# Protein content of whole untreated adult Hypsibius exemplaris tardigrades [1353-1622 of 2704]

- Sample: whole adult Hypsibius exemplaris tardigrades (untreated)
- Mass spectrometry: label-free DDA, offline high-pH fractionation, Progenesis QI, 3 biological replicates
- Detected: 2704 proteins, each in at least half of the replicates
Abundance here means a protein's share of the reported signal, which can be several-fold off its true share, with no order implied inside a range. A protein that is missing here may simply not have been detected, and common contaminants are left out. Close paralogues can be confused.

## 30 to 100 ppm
Putative mucin-2 (A0A0U2RGI7); Putative Ycf66-like protein (A0A0U3BL26); Cytotardin (A0A125S9M6); Putative Homer protein-like protein 1 (BV898_00004) [A0A1W0XEF5]; Ras-related protein Rap-1b (BV898_00012) [A0A1W0XEG9]; Multiple PDZ domain protein (BV898_00030) [A0A1W0XEI4]; Chorion peroxidase (BV898_00063) [A0A1W0XEZ3]; Pyridoxal phosphate homeostasis protein (BV898_00208) [A0A1W0XFE8]; Putative Ubiquilin-4 (BV898_00219) [A0A1W0XFE7]; HP domain-containing protein (BV898_00230) [A0A1W0XF51]; Reticulon-like protein (BV898_00382) [A0A1W0XFL1]; Aminopeptidase N (BV898_00468) [A0A1W0XDI0]; Carbonic anhydrase (BV898_00490) [A0A1W0XDX2]; Transmembrane emp24 domain-containing protein 7 (BV898_00508) [A0A1W0XDP3]; COP9 signalosome complex subunit 1 (BV898_00557) [A0A1W0XE34].
Heat shock 70 kDa protein cognate 4 (BV898_00695) [A0A1W0XE73]; Putative Sortilin-related receptor (BV898_00775) [A0A1W0XED9]; Oxysterol-binding protein 1 (BV898_01000) [A0A1W0XCW6]; Conserved secreted protein (BV898_01093) [A0A1W0XD62]; Putative Very-long-chain 3-oxoacyl-CoA reductase (BV898_01097) [A0A1W0XDL6]; ZP domain-containing protein (BV898_01139) [A0A1W0XBN5]; Adapter molecule Crk (BV898_01270) [A0A1W0XC94]; Nicotinate phosphoribosyltransferase (BV898_01286) [A0A1W0XCE5]; Delta(3,5)-Delta(2,4)-dienoyl-CoA isomerase, mitochondrial (BV898_01299) [A0A1W0XB33]; Serine/threonine-protein phosphatase (BV898_01309) [A0A1W0XB39]; Serine/threonine-protein phosphatase 6 regulatory subunit 1 (BV898_01311) [A0A1W0XB28]; Peptidylglycine monooxygenase (BV898_01364) [A0A1W0XB92]; Long-chain-fatty-acid--CoA ligase (BV898_01369) [A0A1W0XB93]; Uncharacterized protein (BV898_01405) [A0A1W0XBD1]; Dolichol-phosphate mannosyltransferase subunit 1 (BV898_01435) [A0A1W0XBG1].
Putative U2 small nuclear ribonucleoprotein B (BV898_01593) [A0A1W0XB48]; Chitin-binding type-2 domain-containing protein (BV898_01636) [A0A1W0XAL6]; ER membrane protein complex subunit 1 (BV898_01644) [A0A1W0XAZ1]; Uncharacterized protein (BV898_01671) [A0A1W0XBE8]; Tyrosine-protein phosphatase non-receptor type 1 (BV898_01707) [A0A1W0XB66]; Histone H2A (BV898_01744) [A0A1W0XAZ2]; Long-chain-fatty-acid--CoA ligase ACSBG2 (BV898_01760) [A0A1W0X9L6]; Cysteine desulfurase, mitochondrial (BV898_01768) [A0A1W0X9Z8]; Putative THAP domain-containing protein 4 (BV898_01785) [A0A1W0X9S0]; Chitin-binding type-2 domain-containing protein (BV898_02002) [A0A1W0X946]; Protein DDI1-like protein 2 (BV898_02251) [A0A1W0X8S4]; Nucleoporin seh1 (BV898_02353) [A0A1W0X878]; UPAR/Ly6 domain-containing protein (BV898_02496) [A0A1W0X8B2]; SWI/SNF complex subunit SMARCC1 (BV898_02512) [A0A1W0X8B7]; Arginine kinase (BV898_02521) [A0A1W0X8C5].
MARVEL domain-containing protein (BV898_02582) [A0A1W0X815]; Aromatic-L-amino-acid decarboxylase (BV898_02705) [A0A1W0X857]; Putative Testis-expressed sequence 264 protein (BV898_02887) [A0A1W0X6N2]; LRRCT domain-containing protein (BV898_02910) [A0A1W0X6K5]; Putative Carboxypeptidase N subunit 2 (BV898_02912) [A0A1W0X6L4]; Coatomer subunit zeta (BV898_02921) [A0A1W0X708]; Cytochrome P450 2J5 (BV898_03037) [A0A1W0X5Z7]; Beta-N-acetylhexosaminidase (BV898_03137) [A0A1W0X702]; Xanthine dehydrogenase (BV898_03138) [A0A1W0X6H0]; Cytochrome c oxidase subunit 5A, mitochondrial (BV898_03183) [A0A1W0X5T8]; Zinc finger Ran-binding domain-containing protein 2 (BV898_03235) [A0A1W0X630]; 3-hydroxyacyl-CoA dehydrogenase type-2 (BV898_03271) [A0A1W0X605]; ZP domain-containing protein (BV898_03297) [A0A1W0X5U0]; Uncharacterized oxidoreductase (BV898_03317) [A0A1W0X5R1]; Renalase (BV898_03444) [A0A1W0X531].
GDP-L-fucose synthase (BV898_03607) [A0A1W0X4K4]; Phosphodiesterase (BV898_03671) [A0A1W0X4K8]; TBC1 domain family member 15 (BV898_03678) [A0A1W0X543]; Mitochondrial glutamate carrier 1 (BV898_03692) [A0A1W0X4Z3]; NADH dehydrogenase [ubiquinone] 1 beta subcomplex subunit 9 (BV898_03829) [A0A1W0X4K9]; Small nuclear ribonucleoprotein G (BV898_03849) [A0A1W0X4Y4]; Glutenin, low molecular weight subunit (BV898_03871) [A0A1W0X3Y0]; Uncharacterized protein (BV898_03883) [A0A1W0X3G7]; 3-oxoacyl-[acyl-carrier-protein] synthase (BV898_03958) [A0A1W0X3P8]; Mevalonate kinase (BV898_03982) [A0A1W0X3S1]; 28S ribosomal protein S29, mitochondrial (BV898_04000) [A0A1W0X4A4]; Aspartate dehydrogenase domain-containing protein (BV898_04007) [A0A1W0X407]; Carnitine O-palmitoyltransferase 2, mitochondrial (BV898_04292) [A0A1W0X2J7]; mRNA export factor (BV898_04388) [A0A1W0X3C2]; Peptidase M12A domain-containing protein (BV898_04422) [A0A1W0X2C5].
NYN domain-containing protein (BV898_04457) [A0A1W0X243]; Caprin-1_dimer domain-containing protein (BV898_04665) [A0A1W0X281]; UV excision repair protein RAD23 (BV898_04735) [A0A1W0X1C8]; Uncharacterized protein (BV898_04737) [A0A1W0X1E8]; Fungal_trans domain-containing protein (BV898_04802) [A0A1W0X1J6]; AP-3 complex subunit delta-1 (BV898_04863) [A0A1W0X0U0]; Transposase (BV898_04940) [A0A1W0X149]; Microsomal epoxide hydrolase (BV898_04950) [A0A1W0X175]; Histone H2A (BV898_04998) [A0A1W0X0C2]; V-type proton ATPase subunit F (BV898_05030) [A0A1W0X0I8]; Putative Sulfotransferase family cytosolic 1B member 1 (BV898_05067) [A0A1W0X123]; LIM zinc-binding domain-containing protein (BV898_05111) [A0A1W0X0R9]; GDP-fucose protein O-fucosyltransferase 2 (BV898_05181) [A0A1W0X043]; Putative Neuferricin (BV898_05266) [A0A1W0X019]; D-mannose binding lectin (BV898_05295) [A0A1W0X050].
Cystatin domain-containing protein (BV898_05379) [A0A1W0WZB7]; Nuclear receptor coactivator 7 (BV898_05630) [A0A1W0WYQ5]; DUF3456 domain-containing protein (BV898_05665) [A0A1W0WYV2]; Putative Calumenin (BV898_05683) [A0A1W0WYW9]; RanBP2-type domain-containing protein (BV898_05717) [A0A1W0WY96]; Ras-related C3 botulinum toxin substrate 1 (BV898_05799) [A0A1W0WYL2]; WD repeat-containing protein 7 (BV898_05800) [A0A1W0WYG6]; Putative Nucleolar protein 14 (BV898_05841) [A0A1W0WYK0]; Translation initiation factor eIF-2B subunit delta (BV898_05909) [A0A1W0WY41]; Amino_oxidase domain-containing protein (BV898_06065) [A0A1W0WXB5]; Methylglutaconyl-CoA hydratase, mitochondrial (BV898_06149) [A0A1W0WXE2]; Putative Maltase 2 (BV898_06157) [A0A1W0WXG1]; Putative Calexcitin-1 (BV898_06233) [A0A1W0WWZ2]; DUF937 domain-containing protein (BV898_06294) [A0A1W0WX37]; Sarcolemmal membrane-associated protein (BV898_06352) [A0A1W0WWK7].
Fibroblast growth factor receptor 2 (BV898_06422) [A0A1W0WWS2]; DJ-1_PfpI domain-containing protein (BV898_06431) [A0A1W0WWU2]; Ferrochelatase (BV898_06459) [A0A1W0WWA8]; Cytokine-like nuclear factor N-PAC (BV898_06535) [A0A1W0WW27]; Protein CASC3 (BV898_06540) [A0A1W0WW67]; Chitin-binding type-2 domain-containing protein (BV898_06541) [A0A1W0WW84]; Dystrophin (BV898_06565) [A0A1W0WVT4]; Manganese-transporting ATPase 13A1 (BV898_06685) [A0A1W0WVT9]; Uncharacterized protein (BV898_06791) [A0A1W0WVD0]; NADH dehydrogenase [ubiquinone] 1 alpha subcomplex subunit 10, mitochondrial (BV898_06801) [A0A1W0WVE5]; Cyclin-dependent kinase 12 (BV898_06833) [A0A1W0WVH5]; cAMP-dependent protein kinase catalytic subunit (BV898_06929) [A0A1W0WV94]; eIF-2B GDP-GTP exchange factor subunit epsilon (BV898_06951) [A0A1W0WV68]; Putative Serine protease 30 (BV898_06984) [A0A1W0WUP8]; Putative Dehydrogenase/reductase SDR family member 11 (BV898_07058) [A0A1W0WUC0].
Ribosome biogenesis regulatory protein (BV898_07069) [A0A1W0WUD3]; SUI1 domain-containing protein (BV898_07095) [A0A1W0WUF3]; Splicing factor U2AF subunit (BV898_07097) [A0A1W0WUG3]; cGMP-dependent protein kinase (BV898_07170) [A0A1W0WU53]; Putative Ubiquinone biosynthesis O-methyltransferase (BV898_07207) [A0A1W0WUB6]; Putative Epididymal secretory protein E1 (BV898_07332) [A0A1W0WU27]; Thioredoxin domain-containing protein 17 (BV898_07390) [A0A1W0WTN2]; Histone H3 (BV898_07478) [A0A1W0WTD2]; ADP-ribosylation factor GTPase-activating protein 2 (BV898_07499) [A0A1W0WTH8]; VWFA domain-containing protein (BV898_07519) [A0A1W0WSZ2]; SRPBCC family protein (BV898_07530) [A0A1W0WSZ8]; C-terminal-binding protein (BV898_07563) [A0A1W0WT58]; Putative 40S ribosomal protein S30 (BV898_07872) [A0A1W0WSC3]; Putative Serpin B4 (BV898_07911) [A0A1W0WRY9]; EB domain-containing protein (BV898_08037) [A0A1W0WRR9].
Pirin-like protein (BV898_08065) [A0A1W0WRV0]; Actin-related protein 3 (BV898_08104) [A0A1W0WRH8]; Putative Jasmonic acid-amido synthetase JAR1 (BV898_08172) [A0A1W0WR81]; Tehao (BV898_08202) [A0A1W0WRB1]; Peptidase M12A domain-containing protein (BV898_08321) [A0A1W0WQR8]; Neurofibromin (BV898_08438) [A0A1W0WQM2]; Putative Mitogen-activated protein kinase kinase kinase NPK1 (BV898_08567) [A0A1W0WQ39]; Translocation protein SEC63-like protein (BV898_08637) [A0A1W0WPU9]; Putative Ganglioside-induced differentiation-associated protein 1 (BV898_08645) [A0A1W0WPW6]; Putative Vesicle-associated membrane protein-associated protein A (BV898_08649) [A0A1W0WPY8]; Putative Polyadenylate-binding protein 2 (BV898_08656) [A0A1W0WPZ5]; Lipocln_cytosolic_FA-bd_dom domain-containing protein (BV898_08659) [A0A1W0WPX4]; Glyco_hydro_114 domain-containing protein (BV898_08661) [A0A1W0WQ33]; Putative Isochorismatase domain-containing protein 1 (BV898_08768) [A0A1W0WPQ4]; Calmodulin (BV898_08891) [A0A1W0WP96].
Mucin-5AC-like (BV898_08926) [A0A1W0WNX9]; DUF5117 domain-containing protein (BV898_08941) [A0A1W0WNZ6]; Putative Pancreatic lipase-related protein 2 (BV898_08977) [A0A1W0WP63]; Ryanodine receptor (BV898_09001) [A0A1W0WNS5]; Ig-like domain-containing protein (BV898_09110) [A0A1W0WNK7]; 5'-3' exoribonuclease 1 (BV898_09173) [A0A1W0WN69]; Putative Transmembrane protein 33 (BV898_09191) [A0A1W0WN85]; Glycine N-methyltransferase (BV898_09213) [A0A1W0WNF4]; Putative Charged multivesicular body protein 4b (BV898_09240) [A0A1W0WMX0]; Putative Homeotic protein female sterile (BV898_09294) [A0A1W0WN56]; Retinoblastoma family protein (BV898_09306) [A0A1W0WN63]; Sodium-independent sulfate anion transporter (BV898_09329) [A0A1W0WMP3]; Cathepsin L1 (BV898_09384) [A0A1W0WMX5]; Trans-1,2-dihydrobenzene-1,2-diol dehydrogenase (BV898_09402) [A0A1W0WMH2]; Putative Large-conductance mechanosensitive channel (BV898_09417) [A0A1W0WMI4].
Proliferating cell nuclear antigen (BV898_09437) [A0A1W0WMK4]; 6-phosphofructo-2-kinase/fructose-2, 6-bisphosphatase (BV898_09522) [A0A1W0WMJ6]; Eukaryotic peptide chain release factor GTP-binding subunit ERF3A (BV898_09586) [A0A1W0WM53]; Exosome complex exonuclease RRP44 (BV898_09664) [A0A1W0WLT7]; 2-(3-amino-3-carboxypropyl)histidine synthase subunit 2 (BV898_09693) [A0A1W0WLY7]; CBM1 domain-containing protein (BV898_09793) [A0A1W0WLC1]; Selenide, water dikinase (BV898_09824) [A0A1W0WLI0]; Procollagen-proline 4-dioxygenase (BV898_09869) [A0A1W0WLB4]; MICOS complex subunit MIC19 (BV898_09926) [A0A1W0WLC0]; Calcineurin subunit B type 2 (BV898_09980) [A0A1W0WL02]; Ubiquitin carboxyl-terminal hydrolase (BV898_09986) [A0A1W0WKZ9]; Putative U6 snRNA-associated Sm-like protein LSm2 (BV898_09988) [A0A1W0WL43]; Chitin-binding type-1 domain-containing protein (BV898_10022) [A0A1W0WKN3]; Beta-galactosidase-1-like protein 2 (BV898_10098) [A0A1W0WKM2]; Polyribonucleotide 5'-hydroxyl-kinase Clp1 (BV898_10119) [A0A1W0WKI6].
Nuclear cap-binding protein subunit 1 (BV898_10139) [A0A1W0WKL7]; Methyltransf_25 domain-containing protein (BV898_10189) [A0A1W0WK61]; Carbonyl reductase (NADPH) (BV898_10213) [A0A1W0WKA0]; 3-hydroxyanthranilate 3,4-dioxygenase (BV898_10230) [A0A1W0WKI4]; Transmembrane protein (BV898_10243) [A0A1W0WKD1]; Putative Glutathione S-transferase 1 (BV898_10244) [A0A1W0WKF2]; Secreted protein (BV898_10264) [A0A1W0WK47]; SNW domain-containing protein 1 (BV898_10435) [A0A1W0WJT4]; Protein phosphatase 1 regulatory subunit 22 (BV898_10498) [A0A1W0WJ76]; N-acetylneuraminate lyase (BV898_10586) [A0A1W0WJ65]; Solute carrier family 15 member 2 (BV898_10666) [A0A1W0WJ16]; Solute carrier family 15 member 2 (BV898_10673) [A0A1W0WJ09]; LEM domain-containing protein (BV898_10686) [A0A1W0WIX1]; Tetraspanin (BV898_10713) [A0A1W0WIN7]; Ribokinase (BV898_10853) [A0A1W0WIE6].
Putative beta-arrestin (BV898_10965) [A0A1W0WI65]; Apolipophorin (BV898_10966) [A0A1W0WHY3]; Lipoprotein (BV898_10974) [A0A1W0WHY7]; Cell division cycle 5-like protein (BV898_11127) [A0A1W0WHG1]; tRNA (cytosine(34)-C(5))-methyltransferase (BV898_11230) [A0A1W0WHD0]; Hydroxymethylglutaryl-CoA lyase, mitochondrial (BV898_11243) [A0A1W0WH65]; Splicing factor 3B subunit 2 (BV898_11272) [A0A1W0WH68]; Proline dehydrogenase (BV898_11378) [A0A1W0WGS3]; VWFA domain-containing protein (BV898_11453) [A0A1W0WGK8]; AP complex subunit sigma (BV898_11465) [A0A1W0WGN2]; Glycine cleavage system P protein (BV898_11508) [A0A1W0WGF1]; Acyltransferase (BV898_11571) [A0A1W0WG86]; Glycerol kinase (BV898_11585) [A0A1W0WGB1]; Sister chromatid cohesion protein PDS5-like protein A (BV898_11676) [A0A1W0WFX9]; Cytochrome P450 3A9 (BV898_11784) [A0A1W0WFW9].
Histidine ammonia-lyase (BV898_11803) [A0A1W0WFS1]; SRP54 domain-containing protein (BV898_11805) [A0A1W0WFQ7]; Secreted protein (BV898_11900) [A0A1W0WFB6]; Ubiquitin carboxyl-terminal hydrolase (BV898_11934) [A0A1W0WF38]; Nuclear migration protein nudC (BV898_11944) [A0A1W0WF47]; Transmembrane emp24 domain-containing protein (BV898_12076) [A0A1W0WES3]; Low-density lipoprotein receptor-related protein 1 (BV898_12126) [A0A1W0WEM3]; Putative Tryptophan 2,3-dioxygenase (BV898_12230) [A0A1W0WEP0]; Integrin beta (BV898_12252) [A0A1W0WE63]; Putative KH domain-containing, RNA-binding, signal transduction-associated protein 2 (BV898_12284) [A0A1W0WEB9]; Ester hydrolase C11orf54-like protein (BV898_12290) [A0A1W0WDZ8]; BHLH domain-containing protein (BV898_12477) [A0A1W0WDJ1]; Transcription elongation regulator 1 (BV898_12487) [A0A1W0WDJ0]; Polypeptide N-acetylgalactosaminyltransferase (BV898_12559) [A0A1W0WDH0]; Rhodanese domain-containing protein (BV898_12610) [A0A1W0WDD9].
Phosphoribosyl pyrophosphate synthase-associated protein 2 (BV898_12639) [A0A1W0WD47]; Sorting nexin-12 (BV898_12750) [A0A1W0WCQ3]; Sulfatase-modifying factor 1 (BV898_12945) [A0A1W0WC78]; Zeta-crystallin (BV898_13013) [A0A1W0WC06]; 28S ribosomal protein S35, mitochondrial (BV898_13099) [A0A1W0WBR0]; Carbonic anhydrase (BV898_13168) [A0A1W0WBD7]; Pantothenate kinase 1 (BV898_13180) [A0A1W0WBE2]; Proteasomal ubiquitin receptor ADRM1 (BV898_13420) [A0A1W0WAV1]; Uncharacterized protein (BV898_13424) [A0A1W0WAY2]; Pre-mRNA-processing factor 39 (BV898_13643) [A0A1W0WA43]; Cytochrome P450 2J2 (BV898_13685) [A0A1W0W9Z9]; Putative Enhancer of mRNA-decapping protein 4 (BV898_13700) [A0A1W0WA49]; Crooked neck-like protein 1 (BV898_13723) [A0A1W0W9V7]; AP-1 complex subunit gamma-1 (BV898_13876) [A0A1W0W9H1]; Protein transport protein Sec31A (BV898_13974) [A0A1W0W914].
Putative Sarcoplasmic calcium-binding protein 1 (BV898_14174) [A0A1W0W8M9]; Similar to (BV898_14178) [A0A1W0W8N9]; DUF1761-domain-containing protein (BV898_14295) [A0A1W0W8C8].

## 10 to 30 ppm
Malignant T-cell-amplified sequence 1 (BV898_00886) [A0A1W0XCH0]; von Willebrand factor A domain-containing protein 5A (BV898_00966) [A0A1W0XD34]; Synapsin (BV898_01204) [A0A1W0XBW7]; 28S ribosomal protein S22, mitochondrial (BV898_01302) [A0A1W0XBA0]; Elongation factor G, mitochondrial (BV898_01544) [A0A1W0XAZ4]; Myosin heavy chain, muscle (BV898_01899) [A0A1W0XAR1]; Putative Macrophage mannose receptor 1 (BV898_02811) [A0A1W0X764]; Putative Eukaryotic translation initiation factor 4E-binding protein 1 (BV898_03571) [A0A1W0X4E4]; DnaJ-like protein subfamily A member 2 (BV898_04687) [A0A1W0X1Y9]; Mannose-1-phosphate guanyltransferase alpha-B (BV898_05840) [A0A1W0WYL3]; Minor histocompatibility antigen H13 (BV898_06227) [A0A1W0WWW6]; HIV Tat-specific factor 1 (BV898_06603) [A0A1W0WW02]; Putative GMP synthase (Glutamine-hydrolyzing) (BV898_07197) [A0A1W0WUA6]; BTB/POZ domain-containing protein KCTD12 (BV898_07623) [A0A1W0WSS4]; DHHA2 domain-containing protein (BV898_08311) [A0A1W0WQT4]; Alkylglycerone-phosphate synthase (BV898_08568) [A0A1W0WQ58]; Bulb-type lectin domain-containing protein (BV898_08585) [A0A1W0WQ57]; NADH dehydrogenase [ubiquinone] iron-sulfur protein 4, mitochondrial (BV898_08740) [A0A1W0WPM6]; Putative Malate dehydrogenase (BV898_08960) [A0A1W0WP15].
Cytochrome P450 2J6 (BV898_09723) [A0A1W0WLP3]; Glutamate-gated chloride channel (BV898_10033) [A0A1W0WKP6]; UMP-CMP kinase (BV898_10129) [A0A1W0WKK3]; ADP-ribosylation factor-like protein 1 (BV898_10393) [A0A1W0WK23]; Uncharacterized protein (BV898_10415) [A0A1W0WJL7]; Actin-related protein 2/3 complex subunit (BV898_12105) [A0A1W0WES7]; Secreted protein (BV898_13380) [A0A1W0WB05]; Dynamin-1-like protein (BV898_13658) [A0A1W0WAA4].